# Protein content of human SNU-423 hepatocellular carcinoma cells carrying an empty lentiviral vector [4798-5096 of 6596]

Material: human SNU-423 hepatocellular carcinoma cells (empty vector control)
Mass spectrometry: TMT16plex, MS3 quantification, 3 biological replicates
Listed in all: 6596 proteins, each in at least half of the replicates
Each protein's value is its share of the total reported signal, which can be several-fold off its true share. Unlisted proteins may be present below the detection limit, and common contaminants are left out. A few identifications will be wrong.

| Gene name | Protein id | Protein | Amount (ppm) |
| --- | --- | --- | --- |
| FUCA1 | P04066 | Tissue alpha-L-fucosidase | 16 |
| SMG6 | Q86US8 | Telomerase-binding protein EST1A | 16 |
| CPNE2 | Q96FN4 | Copine-2 | 16 |
| PSMG4 | Q5JS54 | Proteasome assembly chaperone 4 | 16 |
| EPHB4 | P54760 | Ephrin type-B receptor 4 | 16 |
| TRIM16 | O95361 | Tripartite motif-containing protein 16 | 16 |
| GJA1 | P17302 | Gap junction alpha-1 protein | 16 |
| PTCD2 | Q8WV60 | Pentatricopeptide repeat-containing protein 2, mitochondrial | 16 |
| MRPL14 | Q6P1L8 | Large ribosomal subunit protein uL14m | 16 |
| WASHC3 | Q9Y3C0 | WASH complex subunit 3 | 16 |
| LIN28B | Q6ZN17 | Protein lin-28 homolog B | 16 |
| C2orf49 | Q9BVC5 | Ashwin | 16 |
| WASHC2A | Q641Q2 | WASH complex subunit 2A | 16 |
| BORCS8 | Q96FH0 | BLOC-1-related complex subunit 8 | 16 |
| TUBA1C | Q9BQE3 | Tubulin alpha-1C chain | 16 |
| HAUS5 | O94927 | HAUS augmin-like complex subunit 5 | 16 |
| YIPF4 | Q9BSR8 | Protein YIPF4 | 16 |
| EAF1 | Q96JC9 | ELL-associated factor 1 | 16 |
| PRPF39 | Q86UA1 | Pre-mRNA-processing factor 39 | 16 |
| YPEL5 | P62699 | Protein yippee-like 5 | 16 |
| COL1A1 | P02452 | Collagen alpha-1(I) chain | 16 |
| PTP4A2 | Q12974 | Protein tyrosine phosphatase type IVA 2 | 16 |
| NDUFAF3 | Q9BU61 | NADH dehydrogenase [ubiquinone] 1 alpha subcomplex assembly factor 3 | 16 |
| ALAD | P13716 | Delta-aminolevulinic acid dehydratase | 16 |
| TSPAN14 | Q8NG11 | Tetraspanin-14 | 16 |
| CELSR1 | Q9NYQ6 | Cadherin EGF LAG seven-pass G-type receptor 1 | 16 |
| FADS1 | O60427 | Acyl-CoA (8-3)-desaturase | 16 |
| APBB2 | Q92870 | Amyloid beta precursor protein binding family B member 2 | 16 |
| CRLF3 | Q8IUI8 | Cytokine receptor-like factor 3 | 16 |
| DYM | Q7RTS9 | Dymeclin | 16 |
| WAC | Q9BTA9 | WW domain-containing adapter protein with coiled-coil | 16 |
| LRRC8E | Q6NSJ5 | Volume-regulated anion channel subunit LRRC8E | 16 |
| SELENOF | O60613 | Selenoprotein F | 16 |
| TDRKH | Q9Y2W6 | Tudor and KH domain-containing protein | 16 |
| COG3 | Q96JB2 | Conserved oligomeric Golgi complex subunit 3 | 16 |
| YEATS2 | Q9ULM3 | YEATS domain-containing protein 2 | 16 |
| BTN2A1 | Q7KYR7 | Butyrophilin subfamily 2 member A1 | 16 |
| MRPS12 | O15235 | Small ribosomal subunit protein uS12m | 16 |
| ELP4 | Q96EB1 | Elongator complex protein 4 | 16 |
| AGFG2 | O95081 | Arf-GAP domain and FG repeat-containing protein 2 | 16 |
| EMC4 | Q5J8M3 | ER membrane protein complex subunit 4 | 16 |
| SLC30A7 | Q8NEW0 | Zinc transporter 7 | 16 |
| CNNM3 | Q8NE01 | Metal transporter CNNM3 | 16 |
| MXRA7 | P84157 | Matrix-remodeling-associated protein 7 | 16 |
| FAM20B | O75063 | Glycosaminoglycan xylosylkinase | 16 |
| UIMC1 | Q96RL1 | BRCA1-A complex subunit RAP80 | 16 |
| MUS81 | Q96NY9 | Structure-specific endonuclease subunit MUS81 | 16 |
| MED30 | Q96HR3 | Mediator of RNA polymerase II transcription subunit 30 | 16 |
| SMYD5 | Q6GMV2 | Protein-lysine N-trimethyltransferase SMYD5 | 16 |
| FCF1 | Q9Y324 | rRNA-processing protein FCF1 homolog | 16 |
| JUN | P05412 | Transcription factor Jun | 16 |
| NAGPA | Q9UK23 | N-acetylglucosamine-1-phosphodiester alpha-N-acetylglucosaminidase | 16 |
| DYNLT1 | P63172 | Dynein light chain Tctex-type 1 | 16 |
| INTS9 | Q9NV88 | Integrator complex subunit 9 | 16 |
| ZNF768 | Q9H5H4 | Zinc finger protein 768 | 16 |
| RAB23 | Q9ULC3 | Ras-related protein Rab-23 | 16 |
| MAN1A2 | O60476 | Mannosyl-oligosaccharide 1,2-alpha-mannosidase IB | 16 |
| TADA1 | Q96BN2 | Transcriptional adapter 1 | 16 |
| HLA-C | P10321 | HLA class I histocompatibility antigen, C alpha chain | 16 |
| MRPL21 | Q7Z2W9 | Large ribosomal subunit protein bL21m | 16 |
| ARHGEF26 | Q96DR7 | Rho guanine nucleotide exchange factor 26 | 16 |
| TAOK2 | Q9UL54 | Serine/threonine-protein kinase TAO2 | 16 |
| PNPLA2 | Q96AD5 | Patatin-like phospholipase domain-containing protein 2 | 16 |
| ETS1 | P14921 | Protein C-ets-1 | 16 |
| STARD7 | Q9NQZ5 | StAR-related lipid transfer protein 7, mitochondrial | 16 |
| COG6 | Q9Y2V7 | Conserved oligomeric Golgi complex subunit 6 | 16 |
| SCAI | Q8N9R8 | Protein SCAI | 16 |
| SNX24 | Q9Y343 | Sorting nexin-24 | 16 |
| PRAG1 | Q86YV5 | Inactive tyrosine-protein kinase PRAG1 | 16 |
| SLC35E1 | Q96K37 | Solute carrier family 35 member E1 | 15 |
| CCN2 | P29279 | CCN family member 2 | 15 |
| ADGRG1 | Q9Y653 | Adhesion G-protein coupled receptor G1 | 15 |
| AP3M2 | P53677 | AP-3 complex subunit mu-2 | 15 |
| NKAP | Q8N5F7 | NF-kappa-B-activating protein | 15 |
| SULT1C2 | O00338 | Sulfotransferase 1C2 | 15 |
| ATP5F1E | P56381 | ATP synthase F(1) complex subunit epsilon, mitochondrial | 15 |
| JUND | P17535 | Transcription factor JunD | 15 |
| COMMD8 | Q9NX08 | COMM domain-containing protein 8 | 15 |
| MAEA | Q7L5Y9 | E3 ubiquitin-protein transferase MAEA | 15 |
| CKS1B | P61024 | Cyclin-dependent kinases regulatory subunit 1 | 15 |
| ZNF217 | O75362 | Zinc finger protein 217 | 15 |
| RPF1 | Q9H9Y2 | Ribosome production factor 1 | 15 |
| FIS1 | Q9Y3D6 | Mitochondrial fission 1 protein | 15 |
| TRAF6 | Q9Y4K3 | TNF receptor-associated factor 6 | 15 |
| CCNT1 | O60563 | Cyclin-T1 | 15 |
| CHTF18 | Q8WVB6 | Chromosome transmission fidelity protein 18 homolog | 15 |
| LIG4 | P49917 | DNA ligase 4 | 15 |
| JMJD1C | Q15652 | Probable JmjC domain-containing histone demethylation protein 2C | 15 |
| SHB | Q15464 | SH2 domain-containing adapter protein B | 15 |
| RAI1 | Q7Z5J4 | Retinoic acid-induced protein 1 | 15 |
| KLHDC4 | Q8TBB5 | Kelch domain-containing protein 4 | 15 |
| TFCP2 | Q12800 | Alpha-globin transcription factor CP2 | 15 |
| NDST1 | P52848 | Bifunctional heparan sulfate N-deacetylase/N-sulfotransferase 1 | 15 |
| CLASRP | Q8N2M8 | CLK4-associating serine/arginine rich protein | 15 |
| AAR2 | Q9Y312 | Protein AAR2 homolog | 15 |
| ZNF644 | Q9H582 | Zinc finger protein 644 | 15 |
| ATAD3B | Q5T9A4 | ATPase family AAA domain-containing protein 3B | 15 |
| JPT1 | Q9UK76 | Jupiter microtubule associated homolog 1 | 15 |
| BRAP | Q7Z569 | BRCA1-associated protein | 15 |
| C8orf33 | Q9H7E9 | UPF0488 protein C8orf33 | 15 |
| RNF170 | Q96K19 | E3 ubiquitin-protein ligase RNF170 | 15 |
| CLU | P10909 | Clusterin | 15 |
| TP53RK | Q96S44 | EKC/KEOPS complex subunit TP53RK | 15 |
| CADM4 | Q8NFZ8 | Cell adhesion molecule 4 | 15 |
| SP110 | Q9HB58 | Sp110 nuclear body protein | 15 |
| OSBPL6 | Q9BZF3 | Oxysterol-binding protein-related protein 6 | 15 |
| DCAF6 | Q58WW2 | DDB1- and CUL4-associated factor 6 | 15 |
| GTF2H2C | Q6P1K8 | General transcription factor IIH subunit 2-like protein | 15 |
| MICOS13 | Q5XKP0 | MICOS complex subunit MIC13 | 15 |
| RAB4B | P61018 | Ras-related protein Rab-4B | 15 |
| PRKRIP1 | Q9H875 | PRKR-interacting protein 1 | 15 |
| TP53I11 | O14683 | Tumor protein p53-inducible protein 11 | 15 |
| OPA3 | Q9H6K4 | Optic atrophy 3 protein | 15 |
| NGEF | Q8N5V2 | Ephexin-1 | 15 |
| SLC25A17 | O43808 | Peroxisomal membrane protein PMP34 | 15 |
| NAT14 | Q8WUY8 | Probable N-acetyltransferase 14 | 15 |
| USP42 | Q9H9J4 | Ubiquitin carboxyl-terminal hydrolase 42 | 15 |
| FLCN | Q8NFG4 | Folliculin | 15 |
| COMMD2 | Q86X83 | COMM domain-containing protein 2 | 15 |
| EXOG | Q9Y2C4 | Nuclease EXOG, mitochondrial | 15 |
| HSPA12A | O43301 | Heat shock 70 kDa protein 12A | 15 |
| DHX34 | Q14147 | Probable ATP-dependent RNA helicase DHX34 | 15 |
| PATZ1 | Q9HBE1 | POZ-, AT hook-, and zinc finger-containing protein 1 | 15 |
| TEX2 | Q8IWB9 | Testis-expressed protein 2 | 15 |
| RBCK1 | Q9BYM8 | RanBP-type and C3HC4-type zinc finger-containing protein 1 | 15 |
| TGFB1I1 | O43294 | Transforming growth factor beta-1-induced transcript 1 protein | 15 |
| RAB24 | Q969Q5 | Ras-related protein Rab-24 | 15 |
| PPP1CC | P36873 | Serine/threonine-protein phosphatase PP1-gamma catalytic subunit | 15 |
| LSAMP | Q13449 | Limbic system-associated membrane protein | 15 |
| TMEM245 | Q9H330 | Transmembrane protein 245 | 15 |
| N4BP1 | O75113 | NEDD4-binding protein 1 | 15 |
| CDH6 | P55285 | Cadherin-6 | 15 |
| FNTB | P49356 | Protein farnesyltransferase subunit beta | 15 |
| CARNMT1 | Q8N4J0 | Carnosine N-methyltransferase | 15 |
| SERINC1 | Q9NRX5 | Serine incorporator 1 | 14 |
| TPCN1 | Q9ULQ1 | Two pore channel protein 1 | 14 |
| PLAUR | Q03405 | Urokinase plasminogen activator surface receptor | 14 |
| GPN1 | Q9HCN4 | GPN-loop GTPase 1 | 14 |
| TLK2 | Q86UE8 | Serine/threonine-protein kinase tousled-like 2 | 14 |
| FSAF1 | Q8NDD1 | 40S small subunit processome assembly factor 1 | 14 |
| ESRP1 | Q6NXG1 | Epithelial splicing regulatory protein 1 | 14 |
| APAF1 | O14727 | Apoptotic protease-activating factor 1 | 14 |
| ABT1 | Q9ULW3 | Activator of basal transcription 1 | 14 |
| PTPRA | P18433 | Receptor-type tyrosine-protein phosphatase alpha | 14 |
| METTL13 | Q8N6R0 | eEF1A lysine and N-terminal methyltransferase | 14 |
| DOCK5 | Q9H7D0 | Dedicator of cytokinesis protein 5 | 14 |
| TMEM63B | Q5T3F8 | Mechanosensitive cation channel TMEM63B | 14 |
| HJURP | Q8NCD3 | Holliday junction recognition protein | 14 |
| PTPN6 | P29350 | Tyrosine-protein phosphatase non-receptor type 6 | 14 |
| TRIM27 | P14373 | Zinc finger protein RFP | 14 |
| RANBP9 | Q96S59 | Ran-binding protein 9 | 14 |
| MRPL35 | Q9NZE8 | Large ribosomal subunit protein bL35m | 14 |
| FNBP4 | Q8N3X1 | Formin-binding protein 4 | 14 |
| CASC3 | O15234 | Protein CASC3 | 14 |
| TTC5 | Q8N0Z6 | Tetratricopeptide repeat protein 5 | 14 |
| TMEM38B | Q9NVV0 | Trimeric intracellular cation channel type B | 14 |
| CTNND2 | Q9UQB3 | Catenin delta-2 | 14 |
| DHX40 | Q8IX18 | Probable ATP-dependent RNA helicase DHX40 | 14 |
| VPS41 | P49754 | Vacuolar protein sorting-associated protein 41 homolog | 14 |
| HDAC3 | O15379 | Histone deacetylase 3 | 14 |
| CHMP4C | Q96CF2 | Charged multivesicular body protein 4c | 14 |
| ARPIN | Q7Z6K5 | Arpin | 14 |
| SPPL2A | Q8TCT8 | Signal peptide peptidase-like 2A | 14 |
| MTO1 | Q9Y2Z2 | 5-taurinomethyluridine-[tRNA] synthase subunit MTO1, mitochondrial | 14 |
| NDUFB4 | O95168 | NADH dehydrogenase [ubiquinone] 1 beta subcomplex subunit 4 | 14 |
| PTTG1IP | P53801 | Pituitary tumor-transforming gene 1 protein-interacting protein | 14 |
| PREPL | Q4J6C6 | Prolyl endopeptidase-like | 14 |
| CNOT7 | Q9UIV1 | CCR4-NOT transcription complex subunit 7 | 14 |
| TXN2 | Q99757 | Thioredoxin, mitochondrial | 14 |
| RAP1A | P62834 | Ras-related protein Rap-1A | 14 |
| ARIH2 | O95376 | E3 ubiquitin-protein ligase ARIH2 | 14 |
| PODXL | O00592 | Podocalyxin | 14 |
| ITGB4 | P16144 | Integrin beta-4 | 14 |
| VKORC1 | Q9BQB6 | Vitamin K epoxide reductase complex subunit 1 | 14 |
| SYF2 | O95926 | Pre-mRNA-splicing factor SYF2 | 14 |
| ZNF3 | P17036 | Zinc finger protein 3 | 14 |
| CENPU | Q71F23 | Centromere protein U | 14 |
| ACSL5 | Q9ULC5 | Long-chain-fatty-acid--CoA ligase 5 | 14 |
| USF1 | P22415 | Upstream stimulatory factor 1 | 14 |
| SPAST | Q9UBP0 | Spastin | 14 |
| BACH1 | O14867 | Transcription regulator protein BACH1 | 14 |
| USP25 | Q9UHP3 | Ubiquitin carboxyl-terminal hydrolase 25 | 14 |
| TAF12 | Q16514 | Transcription initiation factor TFIID subunit 12 | 14 |
| ZNF22 | P17026 | Zinc finger protein 22 | 14 |
| BLTP3A | Q6BDS2 | Bridge-like lipid transfer protein family member 3A | 14 |
| POGK | Q9P215 | Pogo transposable element with KRAB domain | 14 |
| SLC35F6 | Q8N357 | Solute carrier family 35 member F6 | 14 |
| SLC39A10 | Q9ULF5 | Zinc transporter ZIP10 | 14 |
| FLYWCH2 | Q96CP2 | FLYWCH family member 2 | 14 |
| MED29 | Q9NX70 | Mediator of RNA polymerase II transcription subunit 29 | 14 |
| HS2ST1 | Q7LGA3 | Heparan sulfate 2-O-sulfotransferase 1 | 14 |
| LSM1 | O15116 | U6 snRNA-associated Sm-like protein LSm1 | 14 |
| TEX30 | Q5JUR7 | Testis-expressed protein 30 | 14 |
| FAR1 | Q8WVX9 | Fatty acyl-CoA reductase 1 | 14 |
| PTPN9 | P43378 | Tyrosine-protein phosphatase non-receptor type 9 | 14 |
| GPN3 | Q9UHW5 | GPN-loop GTPase 3 | 14 |
| ARHGEF5 | Q12774 | Rho guanine nucleotide exchange factor 5 | 14 |
| SEPSECS | Q9HD40 | O-phosphoseryl-tRNA(Sec) selenium transferase | 14 |
| FLVCR1 | Q9Y5Y0 | Choline/ethanolamine transporter FLVCR1 | 14 |
| COMMD4 | Q9H0A8 | COMM domain-containing protein 4 | 14 |
| TUBGCP6 | Q96RT7 | Gamma-tubulin complex component 6 | 14 |
| MLF2 | Q15773 | Myeloid leukemia factor 2 | 14 |
| WDR4 | P57081 | tRNA (guanine-N(7)-)-methyltransferase non-catalytic subunit WDR4 | 14 |
| UTP23 | Q9BRU9 | rRNA-processing protein UTP23 homolog | 14 |
| HGFAC | Q04756 | Hepatocyte growth factor activator serine protease | 14 |
| TXNL4B | Q9NX01 | Thioredoxin-like protein 4B | 14 |
| DAAM1 | Q9Y4D1 | Disheveled-associated activator of morphogenesis 1 | 14 |
| PCBD2 | Q9H0N5 | Pterin-4-alpha-carbinolamine dehydratase 2 | 14 |
| IFIT3 | O14879 | Interferon-induced protein with tetratricopeptide repeats 3 | 14 |
| DENND4A | Q7Z401 | C-myc promoter-binding protein | 14 |
| PLEKHO2 | Q8TD55 | Pleckstrin homology domain-containing family O member 2 | 14 |
| SLC67A1 | Q96BI1 | Solute carrier family 67 member A1 | 14 |
| FBLN1 | P23142 | Fibulin-1 | 14 |
| DHTKD1 | Q96HY7 | 2-oxoadipate dehydrogenase complex component E1 | 14 |
| EPB41L5 | Q9HCM4 | Band 4.1-like protein 5 | 14 |
| CLYBL | Q8N0X4 | Citramalyl-CoA lyase, mitochondrial | 14 |
| RAB6D | Q53S08 | Ras-related protein Rab-6D | 13 |
| MEIS1 | O00470 | Homeobox protein Meis1 | 13 |
| EDIL3 | O43854 | EGF-like repeat and discoidin I-like domain-containing protein 3 | 13 |
| TTF1 | Q15361 | Transcription termination factor 1 | 13 |
| NEMP1 | O14524 | Nuclear envelope integral membrane protein 1 | 13 |
| ELF1 | P32519 | ETS-related transcription factor Elf-1 | 13 |
| TRAF3IP1 | Q8TDR0 | TRAF3-interacting protein 1 | 13 |
| C5orf22 | Q49AR2 | UPF0489 protein C5orf22 | 13 |
| TNRC6B | Q9UPQ9 | Trinucleotide repeat-containing gene 6B protein | 13 |
| SLC9A7 | Q96T83 | Sodium/hydrogen exchanger 7 | 13 |
| CHCHD5 | Q9BSY4 | Coiled-coil-helix-coiled-coil-helix domain-containing protein 5 | 13 |
| SCAMP4 | Q969E2 | Secretory carrier-associated membrane protein 4 | 13 |
| ALDH1A2 | O94788 | Retinal dehydrogenase 2 | 13 |
| COG2 | Q14746 | Conserved oligomeric Golgi complex subunit 2 | 13 |
| HEATR5A | Q86XA9 | HEAT repeat-containing protein 5A | 13 |
| ZNF280C | Q8ND82 | Zinc finger protein 280C | 13 |
| ZWILCH | Q9H900 | Protein zwilch homolog | 13 |
| JMJD6 | Q6NYC1 | Bifunctional arginine demethylase and lysyl-hydroxylase JMJD6 | 13 |
| GIGYF1 | O75420 | GRB10-interacting GYF protein 1 | 13 |
| TMEM209 | Q96SK2 | Transmembrane protein 209 | 13 |
| SLC37A4 | O43826 | Glucose-6-phosphate exchanger SLC37A4 | 13 |
| CALCOCO1 | Q9P1Z2 | Calcium-binding and coiled-coil domain-containing protein 1 | 13 |
| BUB1 | O43683 | Mitotic checkpoint serine/threonine-protein kinase BUB1 | 13 |
| KCTD12 | Q96CX2 | BTB/POZ domain-containing protein KCTD12 | 13 |
| WWC1 | Q8IX03 | Protein KIBRA | 13 |
| SIRT2 | Q8IXJ6 | NAD-dependent protein deacetylase sirtuin-2 | 13 |
| KIF18B | Q86Y91 | Kinesin-like protein KIF18B | 13 |
| SRGAP1 | Q7Z6B7 | SLIT-ROBO Rho GTPase-activating protein 1 | 13 |
| CUL7 | Q14999 | Cullin-7 | 13 |
| PI4K2B | Q8TCG2 | Phosphatidylinositol 4-kinase type 2-beta | 13 |
| RNF14 | Q9UBS8 | E3 ubiquitin-protein ligase RNF14 | 13 |
| RPAP2 | Q8IXW5 | Putative RNA polymerase II subunit B1 CTD phosphatase RPAP2 | 13 |
| TAF2 | Q6P1X5 | Transcription initiation factor TFIID subunit 2 | 13 |
| CDKN2AIPNL | Q96HQ2 | CDKN2AIP N-terminal-like protein | 13 |
| ERF | P50548 | ETS domain-containing transcription factor ERF | 13 |
| DMAC2 | Q9NW81 | Distal membrane-arm assembly complex protein 2 | 13 |
| COG8 | Q96MW5 | Conserved oligomeric Golgi complex subunit 8 | 13 |
| DEGS1 | O15121 | Sphingolipid delta(4)-desaturase DES1 | 13 |
| MMS22L | Q6ZRQ5 | Protein MMS22-like | 13 |
| COQ3 | Q9NZJ6 | Ubiquinone biosynthesis O-methyltransferase, mitochondrial | 13 |
| DCAF1 | Q9Y4B6 | DDB1- and CUL4-associated factor 1 | 13 |
| ZBTB8OS | Q8IWT0 | Protein archease | 13 |
| PHAF1 | Q9BSU1 | Phagosome assembly factor 1 | 13 |
| SLC7A2 | P52569 | Cationic amino acid transporter 2 | 13 |
| NT5C3B | Q969T7 | 7-methylguanosine phosphate-specific 5'-nucleotidase | 13 |
| ATXN3 | P54252 | Ataxin-3 | 13 |
| CASP6 | P55212 | Caspase-6 | 13 |
| HINT3 | Q9NQE9 | Adenosine 5'-monophosphoramidase HINT3 | 13 |
| SLC35C1 | Q96A29 | GDP-fucose transporter 1 | 13 |
| KIAA1191 | Q96A73 | Putative monooxygenase p33MONOX | 13 |
| RAB27B | O00194 | Ras-related protein Rab-27B | 13 |
| HELZ2 | Q9BYK8 | 3'-5' exoribonuclease HELZ2 | 13 |
| TMSB10 | P63313 | Thymosin beta-10 | 13 |
| MYO5C | Q9NQX4 | Unconventional myosin-Vc | 13 |
| HEG1 | Q9ULI3 | Protein HEG homolog 1 | 13 |
| TMED8 | Q6PL24 | Protein TMED8 | 13 |
| GTPBP2 | Q9BX10 | GTP-binding protein 2 | 13 |
| CEP170B | Q9Y4F5 | Centrosomal protein of 170 kDa protein B | 13 |
| SCYL3 | Q8IZE3 | Protein-associating with the carboxyl-terminal domain of ezrin | 13 |
| CKM | P06732 | Creatine kinase M-type | 13 |
| UNC119 | Q13432 | Protein unc-119 homolog A | 13 |
| UBE2A | P49459 | Ubiquitin-conjugating enzyme E2 A | 13 |
| TAF3 | Q5VWG9 | Transcription initiation factor TFIID subunit 3 | 13 |
| MTCL2 | O94964 | Microtubule cross-linking factor 2 | 13 |
| HSDL1 | Q3SXM5 | Inactive hydroxysteroid dehydrogenase-like protein 1 | 13 |
| ARAP1 | Q96P48 | Arf-GAP with Rho-GAP domain, ANK repeat and PH domain-containing protein 1 | 13 |
| DDO | Q99489 | D-aspartate oxidase | 13 |
| NDUFB7 | P17568 | NADH dehydrogenase [ubiquinone] 1 beta subcomplex subunit 7 | 13 |
| MRPS10 | P82664 | Small ribosomal subunit protein uS10m | 13 |
| LIN7A | O14910 | Protein lin-7 homolog A | 13 |
| SAMD1 | Q6SPF0 | Sterile alpha motif domain-containing protein 1 | 13 |
| GNB4 | Q9HAV0 | Guanine nucleotide-binding protein subunit beta-4 | 13 |
| COA1 | Q9GZY4 | Cytochrome c oxidase assembly factor 1 homolog | 13 |
| NSUN4 | Q96CB9 | 5-cytosine rRNA methyltransferase NSUN4 | 13 |
| TBC1D17 | Q9HA65 | TBC1 domain family member 17 | 13 |
| OTUD4 | Q01804 | OTU domain-containing protein 4 | 12 |
| CPSF4 | O95639 | Cleavage and polyadenylation specificity factor subunit 4 | 12 |
| STAT2 | P52630 | Signal transducer and activator of transcription 2 | 12 |
| ORAI1 | Q96D31 | Calcium release-activated calcium channel protein 1 | 12 |
| SDR39U1 | Q9NRG7 | Epimerase family protein SDR39U1 | 12 |
| HGD | Q93099 | Homogentisate 1,2-dioxygenase | 12 |
| TOM1L2 | Q6ZVM7 | TOM1-like protein 2 | 12 |
| TRMT61B | Q9BVS5 | tRNA (adenine(58)-N(1))-methyltransferase, mitochondrial | 12 |